**Prrt1 – Proline-rich transmembrane protein 1, Mus musculus [O35449]**

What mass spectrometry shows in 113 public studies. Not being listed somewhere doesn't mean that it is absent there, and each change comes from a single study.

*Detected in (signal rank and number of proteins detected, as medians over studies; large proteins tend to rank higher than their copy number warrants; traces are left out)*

dentate gyrus | #410 of 3800 (2 studies, 280 to 530)
primary neurons | #1100 of 9200 (1 study)
hippocampus | #1100 of 4400 (37 studies, middle half 820 to 1800)
hippocampal neurons | #1600 of 7300 (2 studies, 1000 to 2200)
frontal cortex | #1400 of 4200 (1 study)
cerebellum | #1800 of 6500 (4 studies, 1500 to 3100)
corpus callosum | #1800 of 5100 (2 studies, 1600 to 2100)
cortex | #1700 of 4200 (3 studies, 1100 to 2400)
hypothalamus | #2200 of 6700 (4 studies, 2000 to 2800)
brain | #2100 of 5800 (28 studies, middle half 1700 to 2700)
cerebral cortex | #2500 of 6500 (10 studies, middle half 1800 to 3800)
cortical neurons | #2500 of 6000 (3 studies, 1200 to 3900)
hippocampal CA pyramidal cell layer | #2000 of 3800 (1 study)
retina | #3000 of 7700 (1 study)
MIN6 cells | #3200 of 8300 (1 study)
nucleus accumbens | #2600 of 5400 (1 study)
striatum | #2900 of 5100 (7 studies, 430 to 4400)
prefrontal cortex | #3000 of 4900 (2 studies, 3000 to 3100)
cultured hippocampal neurons | #3000 of 4400 (1 study)
thalamus | #5200 of 8800 (1 study)
liver | #7300 of 11000 (1 study)

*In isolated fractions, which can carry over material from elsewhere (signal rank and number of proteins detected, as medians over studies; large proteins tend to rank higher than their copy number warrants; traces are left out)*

hippocampus, P2 membrane fraction | #410 of 2900 (1 study)
hippocampus, synaptosomes | #680 of 5000 (3 studies, 330 to 890)
hippocampus, synaptic membranes | #690 of 2900 (1 study)
cerebral cortex, synaptosomes | #1700 of 8100 (1 study)
hippocampus, cytosol | #2000 of 7800 (1 study)
cerebral cortex, cytosol | #2300 of 8200 (1 study)

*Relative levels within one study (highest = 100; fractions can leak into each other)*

brain 100, liver 21, kidney 16
hippocampus 100, cerebral cortex 52, cerebellum 30
brain 100, liver 37, kidney 25
brain 100

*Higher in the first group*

4 weeks vs 1 week of age [brain of C57BL/6J mice]: 1.5-fold (n=9)

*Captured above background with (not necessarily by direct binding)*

PSD95 intrabody-TurboID vs control TurboID, wild-type mice, 1 month [biotinylated proteins captured from hippocampal CA1 pyramidal neurons of mice]: 2.8-fold (n=4)
PSD95-TurboID in stratum oriens vs control TurboID [biotinylated proteins captured from hippocampal CA1 of mice]: 2.7-fold (n=4)
PSD95-TurboID in stratum radiatum vs control TurboID [biotinylated proteins captured from hippocampal CA1 of mice]: 4.4-fold (n=4)
anti-GluA1 pull-down in wild type vs anti-GluA1 pull-down in Gria1 knockout [anti-GluA1 pull-downs from hippocampal crude synaptosomes of mice]: quantified only in GluA1 IP in WT (n=3)
VCAM1 co-IP vs control IgG co-IP [anti-VCAM1 and control IgG co-immunoprecipitations from hippocampal synaptosomes of mice]: 37-fold (n=4)
APEX2 labeling vs APEX2-negative control [streptavidin pull-downs from ventral midbrain of adult mice with APEX2 expressed in dopaminergic neurons]: quantified only in VM APEX2 (n=4)

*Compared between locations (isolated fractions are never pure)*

isolated brain endothelial cells vs full brain tissue [Mus musculus]: quantified only in Full brain (n=4)
cerebellum vs hippocampus, males [Mus musculus synaptic membranes]: 4.2-fold lower (n=4)
dorsal spinal cord vs dorsal root ganglia [Mus musculus]: quantified only in Spinal cord (n=6)
hippocampus vs cerebral cortex [Mus musculus]: 2.9-fold higher (n=16)
kidney vs brain [Mus musculus]: 6.5-fold lower (n=2)
kidney vs brain [Mus musculus]: 4.1-fold lower (n=2)
liver vs brain [Mus musculus]: 4.7-fold lower (n=2)
liver vs brain [Mus musculus]: 2.7-fold lower (n=2)